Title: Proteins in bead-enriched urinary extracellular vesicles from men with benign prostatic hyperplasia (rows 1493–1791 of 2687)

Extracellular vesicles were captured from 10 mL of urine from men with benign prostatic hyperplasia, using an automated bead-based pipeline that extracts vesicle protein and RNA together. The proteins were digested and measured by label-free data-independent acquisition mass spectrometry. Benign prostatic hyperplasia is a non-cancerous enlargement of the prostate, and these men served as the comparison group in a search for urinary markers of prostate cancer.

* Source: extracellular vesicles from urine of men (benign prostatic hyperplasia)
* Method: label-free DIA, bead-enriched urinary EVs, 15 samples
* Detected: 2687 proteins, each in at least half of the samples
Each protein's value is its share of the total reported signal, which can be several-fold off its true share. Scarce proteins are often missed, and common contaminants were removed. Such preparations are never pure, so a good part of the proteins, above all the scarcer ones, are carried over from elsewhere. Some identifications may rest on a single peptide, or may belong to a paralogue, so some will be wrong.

Rank	Gene name	Accession	Protein	Amount (ppm)	Found in
1493	PPP1CB	P62140	Serine/threonine-protein phosphatase PP1-beta catalytic subunit	21	14/15
1494	FGFR2	P21802	Fibroblast growth factor receptor 2	21	15/15
1495	CHMP2B	Q9UQN3	Charged multivesicular body protein 2b	21	15/15
1496	ADIRF	Q15847	Adipogenesis regulatory factor	21	15/15
1497	PRTN3	P24158	Myeloblastin	21	13/15
1498	IGHV4OR15-8	A0A075B7B6	Immunoglobulin heavy variable 4/OR15-8 (non-functional)	21	15/15
1499	HSPE1	P61604	10 kDa heat shock protein, mitochondrial	21	15/15
1500	PLOD1	Q02809	Procollagen-lysine,2-oxoglutarate 5-dioxygenase 1	21	15/15
1501	NSFL1C	Q9UNZ2	NSFL1 cofactor p47	21	14/15
1502	VSIR	Q9H7M9	V-type immunoglobulin domain-containing suppressor of T-cell activation	21	13/15
1503	LRRC57	Q8N9N7	Leucine-rich repeat-containing protein 57	21	15/15
1504	FLNC	Q14315	Filamin-C	21	13/15
1505	ABI3BP	Q7Z7G0	Target of Nesh-SH3	21	15/15
1506	MENT	Q9BUN1	Protein MENT	21	14/15
1507	IMPA1	P29218	Inositol monophosphatase 1	21	14/15
1508	VWA7	Q9Y334	von Willebrand factor A domain-containing protein 7	21	15/15
1509	ITGB1	P05556	Integrin beta-1	21	15/15
1510	CPXM2	Q8N436	Inactive carboxypeptidase-like protein X2	21	14/15
1511	HNRNPK	P61978	Heterogeneous nuclear ribonucleoprotein K	21	15/15
1512	PPP2R1A	P30153	Serine/threonine-protein phosphatase 2A 65 kDa regulatory subunit A alpha isoform	21	15/15
1513	DBNL	Q9UJU6	Drebrin-like protein	21	15/15
1514	CPN1	P15169	Carboxypeptidase N catalytic chain	20	15/15
1515	MUC4	Q99102	Mucin-4	20	14/15
1516	ENPP3	O14638	Ectonucleotide pyrophosphatase/phosphodiesterase family member 3	20	15/15
1517	NPNT	Q6UXI9	Nephronectin	20	15/15
1518	SQSTM1	Q13501	Sequestosome-1	20	10/15
1519	RGN	Q15493	Regucalcin	20	13/15
1520	NCAN	O14594	Neurocan core protein	20	12/15
1521	DCN	P07585	Decorin	20	15/15
1522	MFGE8	Q08431	Lactadherin	20	13/15
1523	PTGFRN	Q9P2B2	Prostaglandin F2 receptor negative regulator	20	15/15
1524	PFKL	P17858	ATP-dependent 6-phosphofructokinase, liver type	20	15/15
1525	ARPC1A	Q92747	Actin-related protein 2/3 complex subunit 1A	20	15/15
1526	LMNA	P02545	Prelamin-A/C	20	15/15
1527	IGF1	P05019	Insulin-like growth factor 1	20	14/15
1528	PAH	P00439	Phenylalanine-4-hydroxylase	20	14/15
1529	BCHE	P06276	Cholinesterase	20	15/15
1530	LOX	P28300	Protein-lysine 6-oxidase	20	12/15
1531	TFG	Q92734	Protein TFG	20	15/15
1532	GRB2	P62993	Growth factor receptor-bound protein 2	20	15/15
1533	YIPF3	Q9GZM5	Protein YIPF3	20	11/15
1534	IGHV1-45	A0A0A0MS14	Immunoglobulin heavy variable 1-45	20	11/15
1535	C11orf52	Q96A22	Uncharacterized protein C11orf52	20	13/15
1536	PACSIN3	Q9UKS6	Protein kinase C and casein kinase substrate in neurons protein 3	20	15/15
1537	PYGL	P06737	Glycogen phosphorylase, liver form	20	13/15
1538	CAB39L	Q9H9S4	Calcium-binding protein 39-like	20	14/15
1539	ATP6V0A4	Q9HBG4	V-type proton ATPase 116 kDa subunit a 4	20	14/15
1540	DECR1	Q16698	2,4-dienoyl-CoA reductase [(3E)-enoyl-CoA-producing], mitochondrial	20	15/15
1541	UBTD1	Q9HAC8	Ubiquitin domain-containing protein 1	20	12/15
1542	UMAD1	C9J7I0	UBAP1-MVB12-associated (UMA)-domain containing protein 1	20	15/15
1543	PLXDC2	Q6UX71	Plexin domain-containing protein 2	20	14/15
1544	PLXDC1	Q8IUK5	Plexin domain-containing protein 1	20	15/15
1545	PSMA2	P25787	Proteasome subunit alpha type-2	20	11/15
1546	PTPRC	P08575	Receptor-type tyrosine-protein phosphatase C	20	9/15
1547	GNAI1	P63096	Guanine nucleotide-binding protein G(i) subunit alpha-1	20	13/15
1548	NRXN3	Q9Y4C0	Neurexin-3	20	15/15
1549	CDH2	P19022	Cadherin-2	20	15/15
1550	IGFBP1	P08833	Insulin-like growth factor-binding protein 1	20	15/15
1551	PCOLCE2	Q9UKZ9	Procollagen C-endopeptidase enhancer 2	20	13/15
1552	PLPP1	O14494	Phospholipid phosphatase 1	20	13/15
1553	SYTL1	Q8IYJ3	Synaptotagmin-like protein 1	20	13/15
1554	RAB4A	P20338	Ras-related protein Rab-4A	20	13/15
1555	MARCKSL1	P49006	MARCKS-related protein	20	15/15
1556	HAGH	Q16775	Hydroxyacylglutathione hydrolase, mitochondrial	20	15/15
1557	VTCN1	Q7Z7D3	V-set domain-containing T-cell activation inhibitor 1	20	14/15
1558	WASL	O00401	Actin nucleation-promoting factor WASL	20	15/15
1559	ENTPD5	O75356	Nucleoside diphosphate phosphatase ENTPD5	20	15/15
1560	CDC42BPB	Q9Y5S2	Serine/threonine-protein kinase MRCK beta	20	13/15
1561	ENPP5	Q9UJA9	Ectonucleotide pyrophosphatase/phosphodiesterase family member 5	19	13/15
1562	LILRA1	O75019	Leukocyte immunoglobulin-like receptor subfamily A member 1	19	11/15
1563	NOTCH1	P46531	Neurogenic locus notch homolog protein 1	19	14/15
1564	CAND1	Q86VP6	Cullin-associated NEDD8-dissociated protein 1	19	15/15
1565	TP53I3	Q53FA7	Quinone oxidoreductase PIG3	19	14/15
1566	PEA15	Q15121	Astrocytic phosphoprotein PEA-15	19	13/15
1567	KIF21B	O75037	Kinesin-like protein KIF21B	19	11/15
1568	JUP	P14923	Junction plakoglobin	19	12/15
1569	CAPN2	P17655	Calpain-2 catalytic subunit	19	13/15
1570	BPNT1	O95861	3'(2'),5'-bisphosphate nucleotidase 1	19	15/15
1571	ERP29	P30040	Endoplasmic reticulum resident protein 29	19	14/15
1572	ARPC2	O15144	Actin-related protein 2/3 complex subunit 2	19	14/15
1573	UFD1	Q92890	Ubiquitin recognition factor in ER-associated degradation protein 1	19	13/15
1574	ASPDH	A6ND91	Aspartate dehydrogenase domain-containing protein	19	13/15
1575	PGRMC1	O00264	Membrane-associated progesterone receptor component 1	19	13/15
1576	SUMF1	Q8NBK3	Formylglycine-generating enzyme	19	13/15
1577	GLTP	Q9NZD2	Glycolipid transfer protein	19	15/15
1578	ADH6	P28332	Alcohol dehydrogenase 6	19	14/15
1579	HLA-DRA	P01903	HLA class II histocompatibility antigen, DR alpha chain	19	15/15
1580	AMBN	Q9NP70	Ameloblastin	19	14/15
1581	PSMB2	P49721	Proteasome subunit beta type-2	19	13/15
1582	PRKAR2A	P13861	cAMP-dependent protein kinase type II-alpha regulatory subunit	19	15/15
1583	CEACAM5	P06731	Cell adhesion molecule CEACAM5	19	10/15
1584	GSTM1	P09488	Glutathione S-transferase Mu 1	19	15/15
1585	IL6R	P08887	Interleukin-6 receptor subunit alpha	19	15/15
1586	GMFG	O60234	Glia maturation factor gamma	19	15/15
1587	CC2D1A	Q6P1N0	Coiled-coil and C2 domain-containing protein 1A	19	15/15
1588	USP19	O94966	Ubiquitin carboxyl-terminal hydrolase 19	19	15/15
1589	SNCG	O76070	Gamma-synuclein	19	14/15
1590	AGRP	O00253	Agouti-related protein	19	13/15
1591	PRSS23	O95084	Serine protease 23	19	14/15
1592	CD200	P41217	OX-2 membrane glycoprotein	19	14/15
1593	TCN2	P20062	Transcobalamin-2	19	15/15
1594	IL13RA1	P78552	Interleukin-13 receptor subunit alpha-1	19	14/15
1595	PSMB5	P28074	Proteasome subunit beta type-5	19	12/15
1596	FN3K	Q9H479	Fructosamine-3-kinase	19	12/15
1597	AHNAK	Q09666	Neuroblast differentiation-associated protein AHNAK	19	15/15
1598	STAMBP	O95630	STAM-binding protein	18	14/15
1599	FGFR4	P22455	Fibroblast growth factor receptor 4	18	14/15
1600	SNF8	Q96H20	Vacuolar-sorting protein SNF8	18	12/15
1601	ELOB	Q15370	Elongin-B	18	14/15
1602	MIOX	Q9UGB7	Inositol oxygenase	18	15/15
1603	FGF9	P31371	Fibroblast growth factor 9	18	15/15
1604	COX5B	P10606	Cytochrome c oxidase subunit 5B, mitochondrial	18	15/15
1605	HPCAL1	P37235	Hippocalcin-like protein 1	18	15/15
1606	KCP	Q6ZWJ8	Kielin/chordin-like protein	18	13/15
1607	LNPEP	Q9UIQ6	Leucyl-cystinyl aminopeptidase	18	13/15
1608	PACSIN2	Q9UNF0	Protein kinase C and casein kinase substrate in neurons protein 2	18	15/15
1609	CLDN4	O14493	Claudin-4	18	13/15
1610	PIK3IP1	Q96FE7	Phosphoinositide-3-kinase-interacting protein 1	18	11/15
1611	ACAT1	P24752	Acetyl-CoA acetyltransferase, mitochondrial	18	15/15
1612	ECHDC1	Q9NTX5	Ethylmalonyl-CoA decarboxylase	18	13/15
1613	ADAMTS1	Q9UHI8	A disintegrin and metalloproteinase with thrombospondin motifs 1	18	15/15
1614	AK2	P54819	Adenylate kinase 2, mitochondrial	18	15/15
1615	LAMB1	P07942	Laminin subunit beta-1	18	15/15
1616	SH3GL2	Q99962	Endophilin-A1	18	13/15
1617	SVIP	Q8NHG7	Small VCP/p97-interacting protein	18	13/15
1618	FUT11	Q495W5	GDP-fucose protein O-fucosyltransferase 4	18	14/15
1619	CPAMD8	Q8IZJ3	C3 and PZP-like alpha-2-macroglobulin domain-containing protein 8	18	14/15
1620	SEMA4A	Q9H3S1	Semaphorin-4A	18	12/15
1621	CAB39	Q9Y376	Calcium-binding protein 39	18	15/15
1622	VPS36	Q86VN1	Vacuolar protein-sorting-associated protein 36	18	13/15
1623	NAGK	Q9UJ70	N-acetyl-D-glucosamine kinase	18	14/15
1624	COL14A1	Q05707	Collagen alpha-1(XIV) chain	18	14/15
1625	CCT4	P50991	T-complex protein 1 subunit delta	18	15/15
1626	PSMF1	Q92530	Proteasome inhibitor PI31 subunit	18	14/15
1627	ANKFY1	Q9P2R3	Rabankyrin-5	18	14/15
1628	HLA-DRB1	P01911	HLA class II histocompatibility antigen, DRB1 beta chain	18	15/15
1629	GUCA2A	Q02747	Guanylin	18	12/15
1630	KCNJ1	P48048	ATP-sensitive inward rectifier potassium channel 1	18	12/15
1631	APOL1	O14791	Apolipoprotein L1	18	13/15
1632	FLRT3	Q9NZU0	Leucine-rich repeat transmembrane protein FLRT3	18	15/15
1633	RNF13	O43567	E3 ubiquitin-protein ligase RNF13	18	15/15
1634	KCNK5	O95279	Potassium channel subfamily K member 5	18	11/15
1635	CTH	P32929	Cystathionine gamma-lyase	18	13/15
1636	PCDHB3	Q9Y5E6	Protocadherin beta-3	18	15/15
1637	HSPA13	P48723	Heat shock 70 kDa protein 13	18	15/15
1638	ATP6V0A1	Q93050	V-type proton ATPase 116 kDa subunit a 1	18	14/15
1639	PCDHA6	Q9UN73	Protocadherin alpha-6	18	13/15
1640	RAB1A	P62820	Ras-related protein Rab-1A	18	15/15
1641	ADAMDEC1	O15204	ADAM DEC1	18	10/15
1642	RAB5A	P20339	Ras-related protein Rab-5A	17	14/15
1643	NPDC1	Q9NQX5	Neural proliferation differentiation and control protein 1	17	13/15
1644	ADK	P55263	Adenosine kinase	17	13/15
1645	ARPC5L	Q9BPX5	Actin-related protein 2/3 complex subunit 5-like protein	17	15/15
1646	ADGRL3	Q9HAR2	Adhesion G protein-coupled receptor L3	17	14/15
1647	TPST2	O60704	Protein-tyrosine sulfotransferase 2	17	14/15
1648	PAFAH1B3	Q15102	Platelet-activating factor acetylhydrolase IB subunit alpha1	17	13/15
1649	SPAG9	O60271	C-Jun-amino-terminal kinase-interacting protein 4	17	15/15
1650	IL17RA	Q96F46	Interleukin-17 receptor A	17	14/15
1651	MAT2A	P31153	S-adenosylmethionine synthase isoform type-2	17	13/15
1652	IGHV3-38-3	P0DTE1	Probable non-functional immunoglobulin heavy variable 3-38-3	17	11/15
1653	COL5A3	P25940	Collagen alpha-3(V) chain	17	14/15
1654	NHLRC3	Q5JS37	NHL repeat-containing protein 3	17	15/15
1655	RAB35	Q15286	Ras-related protein Rab-35	17	14/15
1656	ATIC	P31939	Bifunctional purine biosynthesis protein ATIC	17	15/15
1657	NELL1	Q92832	Protein kinase C-binding protein NELL1	17	14/15
1658	HNRNPD	Q14103	Heterogeneous nuclear ribonucleoprotein D0	17	14/15
1659	GFUS	Q13630	GDP-L-fucose synthase	17	14/15
1660	TMED9	Q9BVK6	Transmembrane emp24 domain-containing protein 9	17	14/15
1661	CCS	O14618	Copper chaperone for superoxide dismutase	17	15/15
1662	SLITRK5	O94991	SLIT and NTRK-like protein 5	17	14/15
1663	AGMAT	Q9BSE5	Guanidino acid hydrolase, mitochondrial	17	12/15
1664	TMEM106A	Q96A25	Transmembrane protein 106A	17	11/15
1665	IQGAP1	P46940	Ras GTPase-activating-like protein IQGAP1	17	14/15
1666	KCTD12	Q96CX2	BTB/POZ domain-containing protein KCTD12	17	14/15
1667	ACAN	P16112	Aggrecan core protein	17	14/15
1668	RPS12	P25398	Small ribosomal subunit protein eS12	17	14/15
1669	PCDH19	Q8TAB3	Protocadherin-19	17	14/15
1670	VPS37B	Q9H9H4	Vacuolar protein sorting-associated protein 37B	17	15/15
1671	PROC	P04070	Vitamin K-dependent protein C	17	15/15
1672	PCDHAC2	Q9Y5I4	Protocadherin alpha-C2	17	12/15
1673	STX12	Q86Y82	Syntaxin-12	17	13/15
1674	PPP2R2A	P63151	Serine/threonine-protein phosphatase 2A 55 kDa regulatory subunit B alpha isoform	17	13/15
1675	SLPI	P03973	Antileukoproteinase	17	15/15
1676	LRP6	O75581	Low-density lipoprotein receptor-related protein 6	17	13/15
1677	EPS8L1	Q8TE68	Epidermal growth factor receptor kinase substrate 8-like protein 1	17	14/15
1678	RAB29	O14966	Ras-related protein Rab-7L1	16	12/15
1679	DMBT1	Q9UGM3	Scavenger receptor cysteine-rich domain-containing protein DMBT1	16	11/15
1680	SMS	P52788	Spermine synthase	16	15/15
1681	PPP1R14B	Q96C90	Protein phosphatase 1 regulatory subunit 14B	16	13/15
1682	CALU	O43852	Calumenin	16	15/15
1683	GAMT	Q14353	Guanidinoacetate N-methyltransferase	16	14/15
1684	CTSG	P08311	Cathepsin G	16	14/15
1685	MT1X	P80297	Metallothionein-1X	16	14/15
1686	SLC5A10	A0PJK1	Sodium/mannose cotransporter SLC5A10	16	13/15
1687	RBP1	P09455	Retinol-binding protein 1	16	15/15
1688	OXSR1	O95747	Serine/threonine-protein kinase OSR1	16	15/15
1689	C1orf87	Q8N0U7	Uncharacterized protein C1orf87	16	10/15
1690	ACTR1A	P61163	Alpha-centractin	16	12/15
1691	EBAG9	O00559	Receptor-binding cancer antigen expressed on SiSo cells	16	9/15
1692	CEACAM1	P13688	Cell adhesion molecule CEACAM1	16	15/15
1693	RAB6A	P20340	Ras-related protein Rab-6A	16	13/15
1694	CDH1	P12830	Cadherin-1	16	15/15
1695	AP2B1	P63010	AP-2 complex subunit beta	16	15/15
1696	FASN	P49327	Fatty acid synthase	16	14/15
1697	MAMDC2	Q7Z304	MAM domain-containing protein 2	16	12/15
1698	ITPA	Q9BY32	Inosine triphosphate pyrophosphatase	16	14/15
1699	SMO	Q99835	Protein smoothened	16	14/15
1700	PEAR1	Q5VY43	Platelet endothelial aggregation receptor 1	16	15/15
1701	PSMC3	P17980	26S proteasome regulatory subunit 6A	16	14/15
1702	PGP	A6NDG6	Glycerol-3-phosphate phosphatase	16	14/15
1703	FKBP4	Q02790	Peptidyl-prolyl cis-trans isomerase FKBP4	16	14/15
1704	PTPA	Q15257	Serine/threonine-protein phosphatase 2A activator	16	12/15
1705	SPTBN1	Q01082	Spectrin beta chain, non-erythrocytic 1	16	15/15
1706	FSTL4	Q6MZW2	Follistatin-related protein 4	16	13/15
1707	DDB1	Q16531	DNA damage-binding protein 1	16	14/15
1708	PLAUR	Q03405	Urokinase plasminogen activator surface receptor	16	14/15
1709	RPE	Q96AT9	Ribulose-phosphate 3-epimerase	16	12/15
1710	LRRC19	Q9H756	Leucine-rich repeat-containing protein 19	16	13/15
1711	NCR3LG1	Q68D85	Natural cytotoxicity triggering receptor 3 ligand 1	16	14/15
1712	SARG	Q9BW04	Specifically androgen-regulated gene protein	16	14/15
1713	MSRA	Q9UJ68	Mitochondrial peptide methionine sulfoxide reductase	16	14/15
1714	EIF3J	O75822	Eukaryotic translation initiation factor 3 subunit J	16	14/15
1715	TGFBR3	Q03167	Transforming growth factor beta receptor type 3	16	13/15
1716	TMEM176B	Q3YBM2	Transmembrane protein 176B	16	13/15
1717	PSMB7	Q99436	Proteasome subunit beta type-7	16	14/15
1718	XYLT2	Q9H1B5	Xylosyltransferase 2	16	14/15
1719	AMN	Q9BXJ7	Protein amnionless	16	13/15
1720	CD160	O95971	CD160 antigen	16	15/15
1721	HS6ST1	O60243	Heparan-sulfate 6-O-sulfotransferase 1	16	12/15
1722	CD300C	Q08708	CMRF35-like molecule 6	16	14/15
1723	BID	P55957	BH3-interacting domain death agonist	16	14/15
1724	ADM	P35318	Pro-adrenomedullin	16	13/15
1725	PRDX4	Q13162	Peroxiredoxin-4	16	13/15
1726	VEGFA	P15692	Vascular endothelial growth factor A, long form	16	11/15
1727	NPL	Q9BXD5	N-acetylneuraminate lyase	16	15/15
1728	LIN7C	Q9NUP9	Protein lin-7 homolog C	16	14/15
1729	MIA2	Q96PC5	Melanoma inhibitory activity protein 2	16	13/15
1730	MT1F	P04733	Metallothionein-1F	16	15/15
1731	TNC	P24821	Tenascin	16	15/15
1732	CD109	Q6YHK3	CD109 antigen	16	15/15
1733	FLOT1	O75955	Flotillin-1	16	15/15
1734	THSD4	Q6ZMP0	Thrombospondin type-1 domain-containing protein 4	15	13/15
1735	LILRB2	Q8N423	Leukocyte immunoglobulin-like receptor subfamily B member 2	15	14/15
1736	RAB21	Q9UL25	Ras-related protein Rab-21	15	15/15
1737	NPHS2	Q9NP85	Podocin	15	12/15
1738	TSPAN9	O75954	Tetraspanin-9	15	15/15
1739	NAMPT	P43490	Nicotinamide phosphoribosyltransferase	15	15/15
1740	OSMR	Q99650	Oncostatin-M-specific receptor subunit beta	15	14/15
1741	IGHV2-5	P01817	Immunoglobulin heavy variable 2-5	15	15/15
1742	ATP1B4	Q9UN42	Protein ATP1B4	15	14/15
1743	ARHGDIB	P52566	Rho GDP-dissociation inhibitor 2	15	15/15
1744	CAST	P20810	Calpastatin	15	15/15
1745	ALDH6A1	Q02252	Methylmalonate-semialdehyde/malonate-semialdehyde dehydrogenase [acylating], mitochondrial	15	14/15
1746	GMFB	P60983	Glia maturation factor beta	15	15/15
1747	AKAP7	Q9P0M2	A-kinase anchor protein 7 isoform gamma	15	14/15
1748	MPI	P34949	Mannose-6-phosphate isomerase	15	14/15
1749	PPP1R7	Q15435	Protein phosphatase 1 regulatory subunit 7	15	14/15
1750	RP2	O75695	Protein XRP2	15	14/15
1751	FAT2	Q9NYQ8	Protocadherin Fat 2	15	15/15
1752	GALNT6	Q8NCL4	Polypeptide N-acetylgalactosaminyltransferase 6	15	14/15
1753	OLFM1	Q99784	Noelin	15	14/15
1754	NAGPA	Q9UK23	N-acetylglucosamine-1-phosphodiester alpha-N-acetylglucosaminidase	15	14/15
1755	APPL2	Q8NEU8	DCC-interacting protein 13-beta	15	14/15
1756	ACP5	P13686	Tartrate-resistant acid phosphatase type 5	15	14/15
1757	AZU1	P20160	Azurocidin	15	11/15
1758	VDAC3	Q9Y277	Non-selective voltage-gated ion channel VDAC3	15	13/15
1759	ARL8B	Q9NVJ2	ADP-ribosylation factor-like protein 8B	15	13/15
1760	LAMTOR1	Q6IAA8	Ragulator complex protein LAMTOR1	15	13/15
1761	RAP2B	P61225	Ras-related protein Rap-2b	15	12/15
1762	STMN1	P16949	Stathmin	15	15/15
1763	VIL1	P09327	Villin-1	15	15/15
1764	SAA1	P0DJI8	Serum amyloid A-1 protein	15	14/15
1765	ENTPD6	O75354	Ectonucleoside triphosphate diphosphohydrolase 6	15	13/15
1766	GOT2	P00505	Aspartate aminotransferase, mitochondrial	15	15/15
1767	PTRHD1	Q6GMV3	Putative peptidyl-tRNA hydrolase PTRHD1	15	13/15
1768	GALNT7	Q86SF2	N-acetylgalactosaminyltransferase 7	15	15/15
1769	AOC3	Q16853	Amine oxidase [copper-containing] 3	15	12/15
1770	TOM1L1	O75674	TOM1-like protein 1	15	13/15
1771	CNN3	Q15417	Calponin-3	15	14/15
1772	NTN4	Q9HB63	Netrin-4	15	11/15
1773	FAM171A1	Q5VUB5	Protein FAM171A1	15	15/15
1774	BOLA2	Q9H3K6	BolA-like protein 2	15	15/15
1775	SFTPD	P35247	Pulmonary surfactant-associated protein D	15	15/15
1776	PPCS	Q9HAB8	Phosphopantothenate--cysteine ligase	15	12/15
1777	LDLR	P01130	Low-density lipoprotein receptor	15	14/15
1778	AHCYL1	O43865	S-adenosylhomocysteine hydrolase-like protein 1	15	14/15
1779	ENPP4	Q9Y6X5	Bis(5'-adenosyl)-triphosphatase ENPP4	15	15/15
1780	PLXNB1	O43157	Plexin-B1	15	10/15
1781	PAICS	P22234	Bifunctional phosphoribosylaminoimidazole carboxylase/phosphoribosylaminoimidazole succinocarboxamide synthetase	15	14/15
1782	RAB8A	P61006	Ras-related protein Rab-8A	15	14/15
1783	PLPPR1	Q8TBJ4	Phospholipid phosphatase-related protein type 1	15	12/15
1784	PMVK	Q15126	Phosphomevalonate kinase	15	13/15
1785	HDHD3	Q9BSH5	Haloacid dehalogenase-like hydrolase domain-containing protein 3	15	14/15
1786	HYOU1	Q9Y4L1	Hypoxia up-regulated protein 1	15	15/15
1787	EEF1D	P29692	Elongation factor 1-delta	15	14/15
1788	CORO1A	P31146	Coronin-1A	15	14/15
1789	SPTAN1	Q13813	Spectrin alpha chain, non-erythrocytic 1	15	15/15
1790	MMP8	P22894	Neutrophil collagenase	15	10/15
1791	VPS29	Q9UBQ0	Vacuolar protein sorting-associated protein 29	15	14/15